## FMNL1 (Formin like 1) in Sus scrofa

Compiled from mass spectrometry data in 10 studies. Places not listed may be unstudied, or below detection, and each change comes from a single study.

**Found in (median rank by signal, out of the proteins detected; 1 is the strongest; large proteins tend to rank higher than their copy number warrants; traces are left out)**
- peripheral blood mononuclear cells  rank 290 of 2800 (1 study)
- airway leukocytes  rank 690 of 2400 (1 study)
- lung  rank 1200 of 4600 (1 study)
- heart  rank 1300 of 2400 (1 study)
- lung upper lobe  rank 1500 of 2900 (1 study)
- lung lower lobe  rank 1600 of 3200 (1 study)
- lung  rank 2200 of 6100 (1 study)
- endometrium  rank 2200 of 5100 (1 study)
- cecum  rank 1900 of 3500 (1 study)
- proximal colon  rank 2100 of 3500 (1 study)
- duodenum  rank 2400 of 3500 (1 study)
- right atrium  rank 3400 of 5200 (1 study)
- pancreas  rank 4600 of 6900 (1 study)